# Trophoblast glycoprotein-like (Tpbgl), Mus musculus [Q8C013]

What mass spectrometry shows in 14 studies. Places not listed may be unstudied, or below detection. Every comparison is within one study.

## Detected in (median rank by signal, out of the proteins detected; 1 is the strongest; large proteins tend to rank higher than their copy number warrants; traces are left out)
liver endothelial cells  no. 1700 of 4100 (1 study)
cultured microglia  no. 2500 of 7000 (1 study)
mast cells  no. 2600 of 6600 (1 study)
NIH-3T3 cells  no. 3000 of 5700 (1 study)
liver sinusoidal endothelial cells  no. 3400 of 6500 (1 study)
testis  no. 4400 of 7800 (4 studies, 3700 to 6600)
cerebral cortex  no. 4200 of 6300 (1 study)
striatum  no. 5800 of 8800 (1 study)

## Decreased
biceps femoris muscle of young mice; voluntary wheel running vs sedentary, female mice at ZT16: 1.7x (n=3)
small-protein-enriched blood plasma of male C57BL/6J mice; cold (5 °C) vs thermoneutral (30 °C), 3 weeks: 1.8x (n=8)
cultured primary mouse mast cells; IL-4 vs untreated: 2.1x (n=4)
cultured primary mouse mast cells; IgE and IL-4 vs untreated: 1.6x (n=4)
cultured primary mouse mast cells; IgE, IL-4 and IL-33 vs untreated: 1.6x (n=4)
primary hepatocytes isolated from liver of adult male C57BL/6NTac mice and 2D-cultured vs liver of adult male C57BL/6NTac mice; 24 h 2D culture of primary hepatocytes vs whole liver: quantified only in Liver (n=8)